**Tlr3 (Toll-like receptor 3), Rattus norvegicus**

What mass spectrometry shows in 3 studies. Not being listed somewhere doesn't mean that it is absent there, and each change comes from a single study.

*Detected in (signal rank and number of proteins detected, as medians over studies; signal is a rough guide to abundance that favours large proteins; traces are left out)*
  bone marrow mesenchymal stromal cells: no. 3900 of 7300 (1 study)
  neurointermediate lobe of pituitary: no. 3800 of 6800 (1 study)

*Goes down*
  angiotumoroids of primary rat breast tumor cells co-cultured with adipose-derived microvascular fragments in low-attachment culture vs spheroids of rat adipose-derived microvascular fragments grown in low-attachment culture | angiotumoroid (tumor cells plus microvascular fragments) vs microvascular fragment spheroid | 1.9x (n=4)